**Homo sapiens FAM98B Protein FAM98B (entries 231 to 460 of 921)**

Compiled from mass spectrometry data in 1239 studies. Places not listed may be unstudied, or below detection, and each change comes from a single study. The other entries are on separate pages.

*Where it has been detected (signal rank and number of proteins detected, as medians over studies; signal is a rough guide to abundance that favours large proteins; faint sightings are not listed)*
PLB-985 cells [rank 1400 of 5900 (1 study)]
SK-N-SH cells (Homo sapiens with Severe acute respiratory syndrome coronavirus 2) [rank 1200 of 4600 (1 study)]
C-28/I2 cells [rank 1100 of 3800 (1 study)]
C1R cells [rank 860 of 2200 (1 study)]
pancreatic neuroendocrine neoplasm [rank 1500 of 7000 (1 study)]
cerebral organoids [rank 1300 of 5400 (9 studies, middle half 980 to 1500)]
iPSC-derived neural stem cells (Homo sapiens with Zika virus) [rank 700 of 1500 (1 study)]
EOL-1 cells [rank 1400 of 5900 (1 study)]
K562 cells [rank 1400 of 5900 (23 studies, middle half 1200 to 2000)]
CD3+ T cells [rank 1000 of 3100 (1 study)]
BT40 cells [rank 1200 of 4600 (1 study)]
stem cell-derived cardiomyocyte aggregates [rank 1100 of 4000 (1 study)]
HGEK-16 gingival keratinocytes (Homo sapiens with Aggregatibacter aphrophilus) [rank 1000 of 3300 (1 study)]
low-grade serous ovarian carcinoma cell lines [rank 1400 of 5500 (1 study)]
patient-derived tumoroids [rank 1500 of 6600 (1 study)]
aortic smooth muscle cells [rank 1300 of 5300 (1 study)]
DU145 cells [rank 1400 of 6200 (2 studies, 1400 to 1500)]
nasal epithelium ALI culture (Homo sapiens with Severe acute respiratory syndrome coronavirus 2) [rank 1200 of 4300 (1 study)]
NCI-H1975 cells [rank 1400 of 5500 (2 studies, 700 to 2000)]
NB4 cells [rank 1300 of 4900 (2 studies)]
retina [rank 1200 of 4100 (2 studies)]
CHME3 cells [rank 1100 of 3800 (1 study)]
A2780 cells [rank 1600 of 7300 (3 studies, 1100 to 2200)]
SIG-M5 cells [rank 1400 of 5800 (1 study)]
SaOS-2 cells [rank 1400 of 5400 (2 studies, 670 to 2000)]
NCI-H1568 cells [rank 1600 of 7200 (1 study)]
HSB-2 cells [rank 1100 of 3300 (1 study)]
LUHMES cells [rank 1300 of 4700 (2 studies)]
urothelial cells (Homo sapiens with BK polyomavirus) [rank 1600 of 7500 (1 study)]
outer annulus fibrosus [rank 720 of 1500 (1 study)]
T47D cells [rank 1300 of 4800 (7 studies, 900 to 2200)]
CD4+CCR6+ T cells [rank 1300 of 5000 (1 study)]
KURAMOCHI cells [rank 1300 of 5100 (1 study)]
RT-112 cells [rank 950 of 2600 (2 studies, 780 to 1100)]
nasal epithelium ALI culture [rank 1200 of 4300 (1 study)]
HMC3 cells [rank 1700 of 8100 (2 studies, 1600 to 1800)]
143B cells [rank 1300 of 4500 (1 study)]
regulatory T cells [rank 1000 of 3100 (1 study)]
Panc-1 cells [rank 1400 of 5900 (7 studies, 1000 to 2500)]
lung tumor [rank 1300 of 4700 (5 studies, 1100 to 2200)]
mammary epithelial and breast cancer cell lines [rank 1200 of 4300 (1 study)]
A549 cells (Homo sapiens with Influenza A virus) [rank 1600 of 7100 (4 studies, 290 to 1900)]
urothelial cells [rank 1600 of 7500 (1 study)]
cerebellum [rank 1200 of 3700 (4 studies, 550 to 1300)]
neutrophils [rank 1000 of 2900 (5 studies, 430 to 2100)]
ALL-SIL cells [rank 1100 of 3300 (1 study)]
gastric cancer cell lines [rank 1700 of 7500 (1 study)]
HEK293T cells [rank 1400 of 5300 (46 studies, middle half 1100 to 2000)]
PL-21 cells [rank 1400 of 5700 (1 study)]
pericytes [rank 1500 of 6500 (1 study)]
embryonic stem cells [rank 1600 of 7100 (6 studies, 970 to 2700)]
trophoblast stem cells [rank 1400 of 5200 (2 studies, 1300 to 1400)]
OECM-1 cells [rank 1600 of 6700 (1 study)]
enteroids [rank 1500 of 6300 (1 study)]
PSN1 cells [rank 1800 of 8900 (1 study)]
MOLT-16 cells [rank 1100 of 3400 (1 study)]
liver metastasis [rank 1600 of 7000 (1 study)]
DLD-1 cells [rank 1200 of 3800 (9 studies, middle half 1100 to 1400)]
A549 cells (Homo sapiens with Human adenovirus C serotype 5) [rank 1400 of 5600 (1 study)]
MO3.13 cells [rank 860 of 2000 (3 studies, 770 to 1500)]
SK-N-BE(2) cells [rank 1600 of 6600 (2 studies, 1400 to 1800)]
skeletal muscle organoids [rank 590 of 920 (1 study)]
SD-1 cells [rank 1500 of 5700 (1 study)]
OCI-Ly1 cells [rank 1700 of 7900 (1 study)]
AGS cells [rank 1400 of 5300 (3 studies, 1300 to 1600)]
articular chondrocytes [rank 1700 of 7200 (1 study)]
SW48 cells [rank 1100 of 3400 (1 study)]
prostate [rank 1300 of 4700 (2 studies, 1100 to 1600)]
meninges [rank 970 of 2400 (1 study)]
intermediate monocytes [rank 1300 of 4100 (1 study)]
mesenchymal stem cells [rank 1600 of 6300 (3 studies, 1100 to 2300)]
pancreatic tumor [rank 1700 of 7600 (3 studies, 1700 to 3000)]
umbilical cord blood [rank 920 of 2200 (1 study)]
MDA-MB-436 cells [rank 800 of 1600 (1 study)]
myospheres [rank 980 of 2500 (1 study)]
Ramos cells [rank 1300 of 4500 (5 studies, 1100 to 1600)]
pancreatic cancer cell lines [rank 1200 of 3500 (1 study)]
spleen [rank 1100 of 3200 (1 study)]
tumor [rank 1600 of 6200 (1 study)]
colon [rank 1300 of 4400 (7 studies, 800 to 2100)]
ML-2 cells [rank 1500 of 5800 (1 study)]
naive pluripotent stem cells [rank 1300 of 4300 (1 study)]
NB1 cells [rank 1800 of 8300 (2 studies, 1100 to 2500)]
colorectal cancer organoids [rank 1600 of 6200 (3 studies, 360 to 2400)]
midbrain organoids [rank 1300 of 4400 (2 studies, 1100 to 1600)]
CD8+ T cell clones [rank 1100 of 2800 (1 study)]
craniopharyngioma [rank 1200 of 3600 (1 study)]
BT-20 cells [rank 1600 of 6000 (2 studies, 1400 to 1700)]
OV231 cells [rank 1700 of 7200 (1 study)]
stratum corneum [rank 1200 of 3500 (1 study)]
HUVEC [rank 1600 of 6300 (6 studies, 1100 to 3000)]
skin-derived mast cells [rank 1300 of 4100 (1 study)]
Caco-2 cells (Homo sapiens with Severe acute respiratory syndrome coronavirus 2) [rank 1400 of 5100 (4 studies, 930 to 1900)]
UM-UC-3 cells [rank 1300 of 4100 (2 studies, 1200 to 1400)]
endothelial cells [rank 1300 of 4300 (1 study)]
iPSC-derived neural stem cells [rank 780 of 1500 (1 study)]
T24 cells [rank 1300 of 4400 (4 studies, 520 to 1500)]
A549-hACE2 cells (Homo sapiens with Severe acute respiratory syndrome coronavirus 2) [rank 1700 of 6700 (1 study)]
HaCaT cells [rank 1300 of 3900 (7 studies, 1100 to 3100)]
A549-hACE2 cells [rank 1700 of 6700 (1 study)]
Hs 578T cells [rank 1500 of 5600 (2 studies, 1400 to 1700)]
HGEK-16 gingival keratinocytes [rank 1100 of 3100 (1 study)]
cortical neurons [rank 950 of 2200 (1 study)]
astrocytes (Homo sapiens with Human immunodeficiency virus 1 with Severe acute respiratory syndrome coronavirus 2) [rank 1500 of 5600 (1 study)]
NCH82 cells [rank 1000 of 2600 (1 study)]
neuroblastoma cells [rank 1100 of 2700 (2 studies, 530 to 1600)]
LNCaP cells [rank 1600 of 6000 (7 studies, 740 to 2400)]
iPSC-derived astrocytes [rank 1700 of 6800 (3 studies, 1300 to 3200)]
AMO-1 cells [rank 1300 of 3900 (2 studies, 1000 to 1600)]
teratoma [rank 1200 of 3400 (1 study)]
PANC-1 and stellate cell co-culture [rank 970 of 2200 (1 study)]
MCF10A cells [rank 1500 of 5600 (9 studies, middle half 1300 to 1700)]
cervical squamous cell carcinoma cells [rank 1700 of 6300 (1 study)]
HBEC3-KT cells [rank 1400 of 4600 (1 study)]
germinal vesicle oocytes [rank 1600 of 6000 (1 study)]
SCC-25 cells [rank 1200 of 3300 (1 study)]
HCT116 cells [rank 1500 of 5400 (32 studies, middle half 1300 to 2200)]
breast [rank 1600 of 5900 (3 studies, 1300 to 2300)]
iPSC-derived microglia [rank 1700 of 6500 (3 studies, 1700 to 1800)]
2102Ep cells [rank 1200 of 3200 (1 study)]
P12-ICHIKAWA cells [rank 1200 of 3300 (1 study)]
MM.1S cells [rank 1500 of 5400 (7 studies, 900 to 1900)]
organotypic epidermis [rank 1700 of 6700 (1 study)]
lymphoblastoid cells [rank 1300 of 3600 (2 studies, 940 to 1600)]
Huh7 cells [rank 1800 of 7300 (10 studies, middle half 1400 to 2100)]
LM3 cells [rank 1500 of 5300 (1 study)]
ACH-3P cells [rank 1100 of 2600 (1 study)]
HCC1937 cells [rank 1400 of 4100 (1 study)]
jejunal enteroids [rank 1700 of 6700 (1 study)]
A431/CCKBR cells [rank 1300 of 3500 (1 study)]
SCC61 cells [rank 1200 of 3300 (1 study)]
SUM159PT cells [rank 1600 of 5600 (5 studies, 1200 to 2000)]
A1847 cells [rank 1400 of 4400 (1 study)]
synovial fibroblasts [rank 1700 of 6000 (1 study)]
H460 cells [rank 1500 of 4800 (2 studies, 1300 to 1700)]
neuroepithelial stem cells [rank 1200 of 3200 (1 study)]
Kasumi-1 cells [rank 1500 of 5000 (2 studies, 1500 to 1600)]
osteosarcoma cells [rank 1800 of 7100 (1 study)]
MDA-MB-415 cells [rank 1400 of 4000 (1 study)]
H1299 cells [rank 1900 of 7300 (3 studies, 1400 to 2200)]
SiHa cells (Homo sapiens with Human papillomavirus type 16) [rank 1400 of 3900 (1 study)]
bone marrow plasma cells [rank 1500 of 4900 (2 studies, 870 to 2200)]
T-ALL cells [rank 1500 of 4800 (2 studies, 1400 to 1700)]
colon mucosa [rank 1300 of 3700 (4 studies, 1000 to 1800)]
HFF-1 cells [rank 1600 of 5400 (3 studies, 1500 to 2000)]
AC16 cells [rank 1800 of 6500 (2 studies, 1400 to 2100)]
LM2 cells [rank 1900 of 7400 (1 study)]
olfactory bulb [rank 1100 of 2700 (1 study)]
MCF-7 cells [rank 1500 of 4600 (29 studies, middle half 1300 to 2000)]
MKN cells [rank 1000 of 2200 (1 study)]
paraganglioma [rank 1300 of 3500 (1 study)]
oocytes [rank 970 of 1900 (1 study)]
glioblastoma tumor [rank 1200 of 3100 (1 study)]
OCI-AML3 cells [rank 1600 of 5100 (2 studies, 1500 to 1600)]
type 1 skeletal muscle fibers [rank 960 of 1900 (1 study)]
thyroid gland [rank 1400 of 4100 (2 studies, 1400 to 1500)]
urinary bladder [rank 1500 of 4600 (1 study)]
lymph node [rank 1000 of 2000 (1 study)]
MM6 cells [rank 1700 of 5900 (1 study)]
pancreas [rank 1300 of 3600 (6 studies, 1200 to 2900)]
Huh1 cells [rank 1700 of 5900 (2 studies, 1700 to 1800)]
HK-2 cells (Homo sapiens with Severe acute respiratory syndrome coronavirus 2) [rank 1500 of 4300 (1 study)]
jejunal enterocytes [rank 1800 of 6200 (1 study)]
MDA-MB-468 cells [rank 1700 of 5600 (5 studies, 1600 to 2800)]
fibroblasts (Homo sapiens with human cytomegalovirus) [rank 1800 of 6600 (1 study)]
ovarian carcinoma [rank 1500 of 4400 (1 study)]
brain endothelial cells [rank 2100 of 8500 (1 study)]
H292 cells [rank 930 of 1700 (1 study)]
NCI-H1650 cells [rank 1300 of 3300 (1 study)]
colon goblet cells [rank 1900 of 6800 (1 study)]
cancer-associated fibroblasts [rank 1900 of 6700 (2 studies, 1500 to 2200)]
WM239A cells [rank 1900 of 7200 (1 study)]
bone marrow mesenchymal stromal cells [rank 1600 of 4800 (2 studies, 1400 to 1800)]
granulosa cells [rank 1500 of 4000 (4 studies, 880 to 1900)]
Mono-Mac-6 cells [rank 1800 of 6000 (1 study)]
Caki-2 cells [rank 1300 of 3300 (1 study)]
CD8+ T cells [rank 1200 of 2600 (3 studies, 530 to 1300)]
MV4-11 cells [rank 1900 of 6700 (5 studies, 1100 to 2000)]
epidermis [rank 1100 of 2400 (2 studies, 960 to 1300)]
TIG-3 cells [rank 1900 of 6700 (1 study)]
temporal cortex [rank 1600 of 4800 (2 studies, 1500 to 1700)]
RPMI-8226 cells [rank 1800 of 6200 (2 studies, 1400 to 2200)]
mature monocyte-derived dendritic cells [rank 1400 of 3800 (1 study)]
lung [rank 1600 of 4700 (7 studies, 1400 to 2800)]
2-cell embryo [rank 1800 of 6100 (1 study)]
tonsil [rank 1600 of 5000 (1 study)]
ileum [rank 1400 of 3500 (1 study)]
low-density neutrophils [rank 1300 of 3200 (1 study)]
adipose-derived stem cells [rank 1300 of 3100 (1 study)]
HPAC cells [rank 1500 of 4100 (2 studies, 1100 to 1900)]
umbilical vein endothelial cells [rank 1800 of 5900 (3 studies, 1500 to 2400)]
HepG2 cells [rank 1800 of 6000 (20 studies, middle half 1400 to 2200)]
occipital cortex [rank 1500 of 3800 (1 study)]
THP-1 cells [rank 1800 of 5900 (13 studies, middle half 1500 to 2100)]
SUIT-2.028 cells [rank 980 of 1700 (1 study)]
meningioma [rank 1100 of 2100 (1 study)]
astrocytes (Homo sapiens with Severe acute respiratory syndrome coronavirus 2) [rank 1800 of 5600 (1 study)]
HEK293T cells (Homo sapiens with Severe acute respiratory syndrome coronavirus 2) [rank 1700 of 5200 (1 study)]
HSMM-C3 cells [rank 1500 of 4100 (1 study)]
hTERT-BJ-5ta fibroblasts [rank 1100 of 2300 (1 study)]
peripheral blood mononuclear cells [rank 1800 of 5900 (5 studies, 690 to 3500)]
honeycomb cyst airway [rank 1400 of 3500 (1 study)]
skin mast cells [rank 1300 of 2900 (1 study)]
ovarian clear cell carcinoma cells [rank 1900 of 6100 (1 study)]
kidney endothelial cells [rank 2200 of 8500 (1 study)]
cholangiocytes [rank 2100 of 7500 (1 study)]
451Lu cells [rank 1500 of 4000 (1 study)]
colon cancer cells [rank 1900 of 6100 (1 study)]
HFE cells [rank 980 of 1700 (1 study)]
dorsolateral prefrontal cortex [rank 1300 of 2800 (1 study)]
HepAD38 cells [rank 1600 of 4400 (1 study)]
pancreatic tumor epithelium [rank 1400 of 3200 (1 study)]
giant cell tumor of bone cells [rank 2000 of 7000 (1 study)]
GP2d cells [rank 1900 of 6200 (1 study)]
Burkitt lymphoma tumor [rank 1700 of 4900 (1 study)]
Caco-2 cells [rank 1600 of 4500 (7 studies, 570 to 2900)]
exocrine pancreas [rank 1800 of 5800 (2 studies, 900 to 2800)]
A549 cells [rank 1900 of 6300 (26 studies, middle half 1700 to 2400)]
1BR3-hTERT cells [rank 2100 of 7400 (1 study)]
BJ-5ta cells [rank 1900 of 6400 (1 study)]
placenta [rank 970 of 1600 (1 study)]
SKM-1 cells [rank 1900 of 6000 (1 study)]
ARPE-19 cells [rank 2000 of 6600 (2 studies, 1700 to 2200)]
monocyte-derived mature dendritic cells (Homo sapiens with Human alphaherpesvirus 1) [rank 1500 of 3900 (1 study)]
HL-60 cells [rank 1500 of 3800 (5 studies, 960 to 1800)]
blastocyst [rank 1900 of 5800 (1 study)]
OKF6/TERT1 cells [rank 1600 of 4100 (1 study)]
intracellular in epithelial cells (Pseudomonas aeruginosa with Homo sapiens) [rank 1600 of 4200 (1 study)]
pancreatic β-like cell spheroids [rank 1200 of 2400 (1 study)]
placental villi [rank 1400 of 3200 (1 study)]